**Homo sapiens Neuronal PAS domain-containing protein 2 (NPAS2) [Q99743]**

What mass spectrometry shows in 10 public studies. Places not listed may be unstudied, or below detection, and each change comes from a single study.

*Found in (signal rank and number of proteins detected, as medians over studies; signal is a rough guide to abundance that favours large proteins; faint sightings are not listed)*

SW620 cells — no. 1900 of 6800 (1 study)
KM12SM cells — no. 1900 of 6700 (1 study)
KM12C cells — no. 2100 of 6800 (1 study)
MCF10A cells — no. 2500 of 8300 (2 studies, 880 to 4100)
cardiac organoids — no. 2400 of 3900 (1 study)
Merkel cell carcinoma xenograft tumor (Homo sapiens with Mus musculus) — no. 5000 of 11000 (1 study)

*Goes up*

human JMSU1 bladder cancer cells | erdafitinib-resistant vs parental | quantified only in resistant (n=3)

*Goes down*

proliferative early-passage human IMR90 lung fibroblasts | Inflachromene (5 days) vs untreated | 1.8x (n=3)
proliferative early-passage human IMR90 lung fibroblasts | DMAG-17 (3 days) vs untreated | quantified only in untreated (n=3)
human MDA-MB-231 breast cancer cells | WEHI-092 (6 h) vs DMSO | quantified only in control 6 h (n=5)

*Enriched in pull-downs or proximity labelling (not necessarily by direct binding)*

RIME pull-downs from human 42D enzalutamide-resistant prostate cancer cells | ARNTL pull-down vs IgG, enzalutamide-resistant 42D cells | quantified only in ARNTL 42D (n=4)
RIME pull-downs from human LNCaP prostate cancer cells | ARNTL pull-down vs IgG, cells in FBS | quantified only in ARNTL FBS (n=4)
RIME pull-downs from human LNCaP prostate cancer cells | ARNTL pull-down vs IgG, cells treated with enzalutamide for 48 h | quantified only in ARNTL enzalutamide (n=4)

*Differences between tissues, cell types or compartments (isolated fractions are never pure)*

human neural stem cells | nucleus vs cytosol | 2.8x higher (n=4)